# CTHT_0027000 (60S ribosomal protein L32-like protein), Chaetomium thermophilum [G0S6V4]

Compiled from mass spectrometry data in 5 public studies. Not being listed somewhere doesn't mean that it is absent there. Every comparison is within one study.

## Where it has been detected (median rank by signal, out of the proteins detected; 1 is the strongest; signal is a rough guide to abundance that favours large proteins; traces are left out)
cultured cells; rank 92 of 5000 (1 study)
mycelium; rank 830 of 3700 (1 study)

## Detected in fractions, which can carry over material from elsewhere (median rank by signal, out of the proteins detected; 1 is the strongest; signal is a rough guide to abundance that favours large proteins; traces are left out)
cultured cells, high-molecular-weight SEC fractions; rank 68 of 3000 (1 study)

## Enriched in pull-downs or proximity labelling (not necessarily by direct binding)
Naa15 pull-down vs untagged wild-type control, in IgG-Sepharose TAP pull-outs from mycelium of Chaetomium thermophilum: 2.5x (n=3)
SND3-TwinStrep/CCDC47-FLAG pull-down vs wild-type control pull-down, both in the ribosome-pellet fraction, in ribosome-pellet fraction of anti-FLAG pull-downs from Chaetomium thermophilum membranes: 2.2x (n=4)